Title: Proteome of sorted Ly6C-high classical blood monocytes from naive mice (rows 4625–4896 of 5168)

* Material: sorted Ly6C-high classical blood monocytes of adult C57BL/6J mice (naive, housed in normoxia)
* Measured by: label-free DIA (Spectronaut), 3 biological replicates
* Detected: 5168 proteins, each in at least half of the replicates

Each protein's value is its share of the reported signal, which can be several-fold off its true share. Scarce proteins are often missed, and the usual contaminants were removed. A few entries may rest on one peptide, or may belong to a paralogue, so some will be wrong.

gene,protein,amount (ppm)
Haus4,HAUS augmin-like complex subunit 4,4
C1qc,Complement C1q subcomponent subunit C,4
Prkd3,Serine/threonine-protein kinase D3,3.9
Mettl13,eEF1A lysine and N-terminal methyltransferase,3.9
Tmem176b,Transmembrane protein 176B,3.9
Kcmf1,E3 ubiquitin-protein ligase KCMF1,3.9
Edem3,ER degradation-enhancing alpha-mannosidase-like protein 3,3.9
Smg1,Serine/threonine-protein kinase SMG1,3.9
Gtpbp2,GTP-binding protein 2,3.9
Aff1,AF4/FMR2 family member 1,3.9
Ino80c,INO80 complex subunit C,3.9
Tyms,Thymidylate synthase,3.9
Tma16,Translation machinery-associated protein 16,3.9
Sdhaf4,"Succinate dehydrogenase assembly factor 4, mitochondrial",3.9
Orc2,Origin recognition complex subunit 2,3.9
Pias4,E3 SUMO-protein ligase PIAS4,3.9
Mau2,MAU2 chromatid cohesion factor homolog,3.9
Diablo,Diablo IAP-binding mitochondrial protein,3.9
Tmem167a,Protein kish-A,3.9
Yars2,"Tyrosine--tRNA ligase, mitochondrial",3.9
Tpst2,Protein-tyrosine sulfotransferase 2,3.9
Gxylt1,Glucoside xylosyltransferase 1,3.9
Spg11,Spatacsin,3.9
Vsir,V-type immunoglobulin domain-containing suppressor of T-cell activation,3.9
Herpud1,Homocysteine-responsive endoplasmic reticulum-resident ubiquitin-like domain member 1 protein,3.9
Gnptab,N-acetylglucosamine-1-phosphotransferase subunits alpha/beta,3.8
Psmb5,Proteasome subunit beta type-5,3.8
Irag1,"Inositol 1,4,5-triphosphate receptor associated 1",3.8
Grap2,GRB2-related adaptor protein 2,3.8
Znf280c,Zinc finger protein 280C,3.8
Rsbn1,Lysine-specific demethylase 9,3.8
Ncoa2,Nuclear receptor coactivator 2,3.8
Uimc1,BRCA1-A complex subunit RAP80,3.8
Bicra,BRD4-interacting chromatin-remodeling complex-associated protein,3.8
Ercc1,DNA excision repair protein ERCC-1,3.8
Lpp,Lipoma-preferred partner homolog,3.8
Ascc2,Activating signal cointegrator 1 complex subunit 2,3.8
Pld1,Phospholipase D1,3.8
Clk4/Clk1,Dual specificity protein kinase CLK4,3.7
Unc119,Protein unc-119 homolog A,3.7
Abhd5,1-acylglycerol-3-phosphate O-acyltransferase ABHD5,3.7
Rad18,E3 ubiquitin-protein ligase RAD18,3.7
Akap9,A-kinase anchor protein 9,3.7
Dcaf11,DDB1- and CUL4-associated factor 11,3.7
Cep350,Centrosome-associated protein 350,3.7
Tcf25,Ribosome quality control complex subunit TCF25,3.7
Atp6v0a2,V-type proton ATPase 116 kDa subunit a 2,3.7
Mlh1,DNA mismatch repair protein Mlh1,3.7
Med10,Mediator of RNA polymerase II transcription subunit 10,3.7
Agap2,"Arf-GAP with GTPase, ANK repeat and PH domain-containing protein 2",3.7
Tp53bp1,TP53-binding protein 1,3.7
Vps8,Vacuolar protein sorting-associated protein 8 homolog,3.7
Mcfd2,Multiple coagulation factor deficiency protein 2 homolog,3.7
Dpagt1,UDP-N-acetylglucosamine--dolichyl-phosphate N-acetylglucosaminephosphotransferase,3.7
Zyg11b,Protein zyg-11 homolog B,3.7
Parl,"Presenilin-associated rhomboid-like protein, mitochondrial",3.6
Akt1s1,Proline-rich AKT1 substrate 1,3.6
Krit1,Krev interaction trapped protein 1,3.6
Fgl1,Fibrinogen-like protein 1,3.6
Sdhaf1,"Succinate dehydrogenase assembly factor 1, mitochondrial",3.6
Txnl4a,Thioredoxin-like protein 4A,3.6
Chtf8,Chromosome transmission fidelity protein 8 homolog,3.6
Rrp8,Ribosomal RNA-processing protein 8,3.6
Nsd1,"Histone-lysine N-methyltransferase, H3 lysine-36 specific",3.6
Lsm7,U6 snRNA-associated Sm-like protein LSm7,3.6
Cetn3,Centrin-3,3.6
Kmt2d,Histone-lysine N-methyltransferase 2D,3.6
Leng8,Leukocyte receptor cluster member 8 homolog,3.5
Mtres1,Mitochondrial transcription rescue factor 1,3.5
Inpp1,Inositol polyphosphate 1-phosphatase,3.5
Adap2,Arf-GAP with dual PH domain-containing protein 2,3.5
Selenom,Selenoprotein M,3.5
Snip1,Smad nuclear-interacting protein 1,3.5
Pdpr,"Pyruvate dehydrogenase phosphatase regulatory subunit, mitochondrial",3.5
Tab2,TGF-beta-activated kinase 1 and MAP3K7-binding protein 2,3.5
Mbnl3,Muscleblind-like protein 3,3.5
Tgoln1/Tgoln2,Trans-Golgi network integral membrane protein 1,3.5
Eno3,Beta-enolase,3.5
Zbtb33,Transcriptional regulator Kaiso,3.4
Gcfc2,Intron Large complex component GCFC2,3.4
Pwwp3a,PWWP domain-containing DNA repair factor 3A,3.4
Ddx50,ATP-dependent RNA helicase DDX50,3.4
Cd300lg,CMRF35-like molecule 9,3.4
Golt1b,Vesicle transport protein GOT1B,3.4
Arsa,Arylsulfatase A,3.4
Mtif3,"Translation initiation factor IF-3, mitochondrial",3.4
Ccdc51,Mitochondrial potassium channel,3.4
Lmbrd1,Lysosomal cobalamin transport escort protein LMBD1,3.4
Plod1,"Procollagen-lysine,2-oxoglutarate 5-dioxygenase 1",3.4
Plekhm1,Pleckstrin homology domain-containing family M member 1,3.4
Nabp1,SOSS complex subunit B2,3.4
Dhrsx,Polyprenol dehydrogenase,3.4
Ptgir,Prostacyclin receptor,3.4
Rsrp1,Arginine/serine-rich protein 1,3.4
Ddx20,Probable ATP-dependent RNA helicase DDX20,3.4
Foxo3,Forkhead box protein O3,3.4
Q8C708,Transmembrane protein C16orf54 homolog,3.4
Golim4,Golgi integral membrane protein 4,3.4
Smyd3,Histone-lysine N-methyltransferase SMYD3,3.4
Lin9,Protein lin-9 homolog,3.3
Cntrob,Centrobin,3.3
Pno1,RNA-binding protein PNO1,3.3
Plekhg3,Pleckstrin homology domain-containing family G member 3,3.3
Trpc6/Trpc7,Short transient receptor potential channel 6,3.3
Ighm,Immunoglobulin heavy constant mu,3.3
P01756,Ig heavy chain V region MOPC 104E,3.3
Rad51ap1,RAD51-associated protein 1,3.3
Hdac5,Histone deacetylase 5,3.3
Agap3,"Arf-GAP with GTPase, ANK repeat and PH domain-containing protein 3",3.2
Rab37,Ras-related protein Rab-37,3.2
Ring1,E3 ubiquitin-protein ligase RING1,3.2
Lrrc41,Leucine-rich repeat-containing protein 41,3.2
Gne,Bifunctional UDP-N-acetylglucosamine 2-epimerase/N-acetylmannosamine kinase,3.2
Ing2,Inhibitor of growth protein 2,3.2
Tgfbrap1,Transforming growth factor-beta receptor-associated protein 1,3.2
Deptor,DEP domain-containing mTOR-interacting protein,3.2
Xpo6,Exportin-6,3.2
Gpld1,Phosphatidylinositol-glycan-specific phospholipase D,3.2
Trim65,E3 ubiquitin-protein ligase TRIM65,3.2
Il2rg,Cytokine receptor common subunit gamma,3.2
Exoc3l4,Exocyst complex component 3-like protein 4,3.2
Chmp7,Charged multivesicular body protein 7,3.2
Dusp12,Dual specificity protein phosphatase 12,3.2
Gpatch1,G patch domain-containing protein 1,3.2
Pltp,Phospholipid transfer protein,3.2
Nol10,Nucleolar protein 10,3.2
Shtn1,Shootin-1,3.2
Nxt1,NTF2-related export protein 1,3.1
Haus3,HAUS augmin-like complex subunit 3,3.1
Atp7a,Copper-transporting ATPase 1,3.1
Guf1,"Translation factor Guf1, mitochondrial",3.1
Hsbp1,Heat shock factor-binding protein 1,3.1
Llph,Protein LLP homolog,3.1
Pcm1,Pericentriolar material 1 protein,3.1
Otud5,OTU domain-containing protein 5,3.1
Tor2a,Torsin-2A,3.1
Ddx51,ATP-dependent RNA helicase DDX51,3.1
Nudt7,Peroxisomal coenzyme A diphosphatase NUDT7,3.1
Bag4,BAG family molecular chaperone regulator 4,3.1
Mplkip,M-phase-specific PLK1-interacting protein,3.1
Ankmy2,Ankyrin repeat and MYND domain-containing protein 2,3.1
Pten,"Phosphatidylinositol 3,4,5-trisphosphate 3-phosphatase and dual-specificity protein phosphatase PTEN",3.1
Prkcq,Protein kinase C theta type,3.1
Slc39a8,Metal cation symporter ZIP8,3.1
Ap4s1,AP-4 complex subunit sigma-1,3.1
Fsaf1,40S small subunit processome assembly factor 1,3.1
Smg6,Telomerase-binding protein EST1A,3.1
Rab12,Ras-related protein Rab-12,3
Nsmaf,Protein FAN,3
Abcg3,ATP-binding cassette sub-family G member 3,3
Hps3,BLOC-2 complex member HPS3,3
Icoslg,ICOS ligand,3
Lgmn,Legumain,3
Jarid2,Protein Jumonji,3
Ccnc,Cyclin-C,3
Morf4l2,Mortality factor 4-like protein 2,3
Phc2,Polyhomeotic-like protein 2,3
Trmt10c,tRNA methyltransferase 10 homolog C,3
Ccnl1,Cyclin-L1,3
Wdsub1,"WD repeat, SAM and U-box domain-containing protein 1",3
Caap1,Caspase activity and apoptosis inhibitor 1,3
Pik3cb,"Phosphatidylinositol 4,5-bisphosphate 3-kinase catalytic subunit beta isoform",2.9
Kctd10,BTB/POZ domain-containing adapter for CUL3-mediated RhoA degradation protein 3,2.9
Slc27a4,Long-chain fatty acid transport protein 4,2.9
Csnk1g3,Casein kinase I isoform gamma-3,2.9
Slc35c1,GDP-fucose transporter 1,2.9
Dpep2,Dipeptidase 2,2.9
Ccnh,Cyclin-H,2.9
Pacs2,Phosphofurin acidic cluster sorting protein 2,2.9
Smpd1,Sphingomyelin phosphodiesterase,2.9
Selenoo,"Protein adenylyltransferase SelO, mitochondrial",2.9
Epc1,Enhancer of polycomb homolog 1,2.9
Ibtk,Inhibitor of Bruton tyrosine kinase,2.9
Znf598,E3 ubiquitin-protein ligase ZNF598,2.9
Trio,Triple functional domain protein,2.9
Tspan14,Tetraspanin-14,2.8
Ece1,Endothelin-converting enzyme 1,2.8
Kif13a,Kinesin-like protein KIF13A,2.8
Ubr3,E3 ubiquitin-protein ligase UBR3,2.8
Cdan1,Codanin-1,2.8
Lsm10,U7 snRNA-associated Sm-like protein LSm10,2.8
Runx3,Runt-related transcription factor 3,2.8
Armc6,Armadillo repeat-containing protein 6,2.8
Ssh2,Protein phosphatase Slingshot homolog 2,2.8
Znf106,Zinc finger protein 106,2.8
Prg2,Bone marrow proteoglycan,2.8
Abcc1,Multidrug resistance-associated protein 1,2.8
Med19,Mediator of RNA polymerase II transcription subunit 19,2.8
Mrpl33,Large ribosomal subunit protein bL33m,2.8
Cebpz,CCAAT/enhancer-binding protein zeta,2.8
Mettl14,N(6)-adenosine-methyltransferase non-catalytic subunit METTL14,2.8
Surf4,Surfeit locus protein 4,2.8
Sgf29,SAGA-associated factor 29,2.8
Nsmce1,Non-structural maintenance of chromosomes element 1 homolog,2.7
Vps37a,Vacuolar protein sorting-associated protein 37A,2.7
Acp2,Lysosomal acid phosphatase,2.7
Supt20h,Transcription factor SPT20 homolog,2.7
Q8VE95,UPF0598 protein C8orf82 homolog,2.7
Nsun5,28S rRNA (cytosine-C(5))-methyltransferase,2.7
Alg2,"Alpha-1,3/1,6-mannosyltransferase ALG2",2.7
Pilra,Paired immunoglobulin-like type 2 receptor alpha,2.7
Prkci,Protein kinase C iota type,2.7
Q9CRW3,UPF0538 protein C2orf76 homolog,2.7
Ing5,Inhibitor of growth protein 5,2.7
Tipin,TIMELESS-interacting protein,2.7
Pex5,Peroxisomal targeting signal 1 receptor,2.7
Hscb,Iron-sulfur cluster co-chaperone protein HscB,2.7
Mrps14,Small ribosomal subunit protein uS14m,2.7
Agpat5,1-acyl-sn-glycerol-3-phosphate acyltransferase epsilon,2.7
Entpd5,Ectonucleoside triphosphate diphosphohydrolase 5,2.7
Poglut3,Protein O-glucosyltransferase 3,2.7
Zc3h8,Zinc finger CCCH domain-containing protein 8,2.7
Rapgef2,Rap guanine nucleotide exchange factor 2,2.7
Slirp,"SRA stem-loop-interacting RNA-binding protein, mitochondrial",2.6
Rnf121,E3 ubiquitin ligase Rnf121,2.6
Cuedc2,CUE domain-containing protein 2,2.6
Cp,Ceruloplasmin,2.6
Kansl2,KAT8 regulatory NSL complex subunit 2,2.6
Zwint,Outer kinetochore KNL1 complex subunit ZWINT,2.6
Zcrb1,Zinc finger CCHC-type and RNA-binding motif-containing protein 1,2.6
Tnfrsf1a,Tumor necrosis factor receptor superfamily member 1A,2.6
Fam3c,Protein FAM3C,2.6
Rbm12b1,RNA-binding protein 12B-A,2.6
Polr1b,DNA-directed RNA polymerase I subunit RPA2,2.6
Stk11ip,Serine/threonine-protein kinase 11-interacting protein,2.5
Aebp2,Zinc finger protein AEBP2,2.5
Nlrp3,"NACHT, LRR and PYD domains-containing protein 3",2.5
Ube2z,Ubiquitin-conjugating enzyme E2 Z,2.5
Pdp1,"[Pyruvate dehydrogenase [acetyl-transferring]]-phosphatase 1, mitochondrial",2.5
Elp6,Elongator complex protein 6,2.5
Lonp2,"Lon protease homolog 2, peroxisomal",2.5
Cass4,Cas scaffolding protein family member 4,2.5
Med6,Mediator of RNA polymerase II transcription subunit 6,2.5
Bckdk,Branched-chain alpha-ketoacid dehydrogenase kinase,2.5
C1qa,Complement C1q subcomponent subunit A,2.5
Adgrg1,Adhesion G-protein coupled receptor G1,2.5
Scnm1,Sodium channel modifier 1,2.5
Wrap53,Telomerase Cajal body protein 1,2.5
Tet2,Methylcytosine dioxygenase TET2,2.4
Cdt1,DNA replication factor Cdt1,2.4
Pole4,DNA polymerase epsilon subunit 4,2.4
Gramd1b,Protein Aster-B,2.4
Mov10,Putative helicase MOV-10,2.4
Surf2,Surfeit locus protein 2,2.4
Txnl4b,Thioredoxin-like protein 4B,2.4
Gsdme,Gasdermin-E,2.4
Naa35,"N-alpha-acetyltransferase 35, NatC auxiliary subunit",2.4
Mgst3,"Glutathione S-transferase 3, mitochondrial",2.4
Kdm5a,Lysine-specific demethylase 5A,2.4
Tdp2,Tyrosyl-DNA phosphodiesterase 2,2.4
Tmf1,TATA element modulatory factor,2.4
Pars2,"Probable proline--tRNA ligase, mitochondrial",2.4
Pi4k2b,Phosphatidylinositol 4-kinase type 2-beta,2.4
Slc7a6os,Probable RNA polymerase II nuclear localization protein SLC7A6OS,2.3
Mcrs1,Microspherule protein 1,2.3
Higd2a,HIG1 domain family member 2A,2.3
Smarcal1,SWI/SNF-related matrix-associated actin-dependent regulator of chromatin subfamily A-like protein 1,2.3
Gtf2h4,General transcription factor IIH subunit 4,2.3
Tnpo2,Transportin-2,2.3
Ttf1,Transcription termination factor 1,2.3
Mindy2,Ubiquitin carboxyl-terminal hydrolase MINDY-2,2.3
Tgs1,Trimethylguanosine synthase,2.3
Wdr41,WD repeat-containing protein 41,2.3
Rit1,GTP-binding protein Rit1,2.3
Trappc6b,Trafficking protein particle complex subunit 6B,2.3
Nsmce3,Non-structural maintenance of chromosomes element 3 homolog,2.3
Sdf4,45 kDa calcium-binding protein,2.3
Pnisr,Arginine/serine-rich protein PNISR,2.3
Fndc3b,Fibronectin type III domain-containing protein 3B,2.3
Exoc6b,Exocyst complex component 6B,2.3
Maz,Myc-associated zinc finger protein,2.3
Rars2,"Probable arginine--tRNA ligase, mitochondrial",2.2